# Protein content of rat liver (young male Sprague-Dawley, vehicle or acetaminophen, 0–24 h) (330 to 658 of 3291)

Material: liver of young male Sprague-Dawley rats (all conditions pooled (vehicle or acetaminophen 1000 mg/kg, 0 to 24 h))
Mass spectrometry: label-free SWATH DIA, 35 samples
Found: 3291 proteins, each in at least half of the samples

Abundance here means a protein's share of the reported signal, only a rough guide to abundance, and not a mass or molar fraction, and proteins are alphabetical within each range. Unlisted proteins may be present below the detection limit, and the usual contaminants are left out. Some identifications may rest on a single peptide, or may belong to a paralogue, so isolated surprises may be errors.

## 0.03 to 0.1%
A1m; Aars1; Aass; Abat; Abhd14b; Acaa1a; Acad10; Acad11; Acad8; Aco1; Aco2; Acox3; Acss3; Actc1/Acta1; Actn4; Acy1a; Adhfe1; Adk; Afdn; Afmid; Agmat; Agxt; Agxt2; Ak3; Ak4; Akr7a3.
Alad; Amacr; Anxa6; Api5; Apoa1; Apoe; Arpc5; As3mt; Aspdh; Atox1; Atp11c; Atp5f1e; Atp5mk; Atp5mpl; Auh; Bbox1; Bckdha; Bphl; Bsg; C3; Ca2; Cad; Calr; Capn2; Carm1; Cask.
Cav1; Cbs; Ccdc43; Cct3; Cct4; Cct5; Cct6a; Cct7; Cct8; Cdc37; Ces1f; Ces2a; Chd4; Chdh; Cisd1; Cltc; Cmpk1; Cobll1; Cog4; Col6a2; Copa; Copg1; Cops6; Cotl1; Cox4i1; Cox6c2.
Cox7a2; Cpq; Cpt1a; Cpt2; Crp; Cs; Ctsd; Cyb5r3; Cyp1a2; Cyp2a1; Cyp2b3; Cyp2c11; Cyp2c23; Cyp2c6; Cyp2e1; Cyp3a18; Cyp3a2; Cyp4a14; Dcxr; Ddah1; Ddx46; Decr2; Dhfr; Dhrs4; Dhtkd1; Dis3l2.
Dlat; Dlg1; Dnaja2; Dnm3; Dock2; Dpys; Dsp; Dync1h1; Ech1; Eif3a; Eif4a1; Eif4a2; Eif4b; Elp3; Eprs; Erp29; Esd; Ethe1; Etl4; Fadd; Fahd1; Fahd2a; Fdps; Fgb; Fkbp4; Fmo5.
Focad; Galk1; Gapdh; Gars1; Gcdh; Gcn1; Gdi2; Gfpt1; Gigyf2; Gk; Glg1; Glo1; Glrx; Glul; Glyat; Gm2a; Golga4; Gpld1; Gpx4; Gsta2; Gsta3; Gsto1; Hagh; Hao1; Hba-a2; Hdlbp.
Hgd; Hnrnpab; Hnrnpc; Hnrnpu; Hp; Hprt1; Hsd17b11; Hsd17b12; Hsd17b13; Immt; Iqgap1; Itsn1; Kars1; Khsrp; Kif5b; Kmo; Lactb; Lancl1; Lmna; Lmo7; LOC100360573; LOC100912604; LOC103694226; LOC685067; Lrp1; Lrpprc.
Lrrc59; Macf1; Macroh2a1; Me1; Mgll; Mir100hgl; Mmut; Mpc2; Mrc1; Mrpl15; Mt-nd5; Mtarc2; Myh11; Naa15; Ncl; Ncoa2; Ndufa2; Ndufb10; Ndufb4; Ndufb5; Ndufs1; Ndufs3; Nme2; Npm1; Nsdhl; Ogdh.
Oxr1; Pabpc1; Pccb; Pde4dip; Pdha1; Pdhb; Pfkl; Pgm1; Phyh; Pip5k1c; Plin2; Pnp; Poldip3; Polr3b; Pon1; Pon3; Pop1; Por; Ppid; Ppp1r12a; Ppp6c; Prdx3; Prep; Prodh2; Psap; Psmd2.
Psmd9; Psme4; Ptbp1; Ptgr1; Ptpn11; Rab21; Rab7a; Rabggta; Rbbp6; Retsat; Rnf213; Rpl10; Rpl12; Rpl13; Rpl13a; Rpl15; Rpl17; Rpl18; Rpl18a; Rpl22l1; Rpl23; Rpl28; Rpl30; Rpl35; Rpl39; Rpl4.
Rpl5; Rpl6; Rpl7; Rpn2; Rps10; Rps11; Rps13; Rps17; Rps18; Rps19; Rps24; Rps6; Rps6ka1; Rrbp1; Ruvbl1; Sar1a; Sardh; Sec14l2; Sec24d; Selenoo; Serpina4; Serpinh1; Shmt1; Sigirr; Slc25a12; Slc25a20.
Slc25a3; Slc25a4; Slc27a5; Smc1a; Smndc1; Snx27; Srsf5; St13; Stard10; Stip1; Stx18; Sult1b1; Sult1c1; Sult2a2; Suox; Synj2bp; Taldo1; Tcp1; Timm13; Timm44; Timm50; Tjp3; Tln1; Trap1; Trip11; Tufm.
Txnl1; Txnrd1; Uba1; Ube2n; Ubr5; Ugdh; Ugt1a6; Ugt2b15; Upf1; Uqcrb; Uroc1; Uso1; Usp24; Vat1; Vwa8; Ywhae; Ywhaz.